PRKDC – DNA-dependent protein kinase catalytic subunit in Sus scrofa

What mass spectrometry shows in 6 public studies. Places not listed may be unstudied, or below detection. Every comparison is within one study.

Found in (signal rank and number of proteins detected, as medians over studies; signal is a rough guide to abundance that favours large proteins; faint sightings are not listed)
* heart left ventricle	#1600 of 3500 (1 study)
* right ventricle	#1900 of 5000 (1 study)
* left atrium	#2000 of 5200 (1 study)
* left ventricle	#2100 of 5000 (1 study)
* right atrium	#2300 of 5200 (1 study)
* granulosa cells	#1900 of 3700 (2 studies, 1600 to 2300)
* stomach pylorus	#2100 of 3000 (1 study)
* pancreatic ductal organoids	#4900 of 8300 (1 study)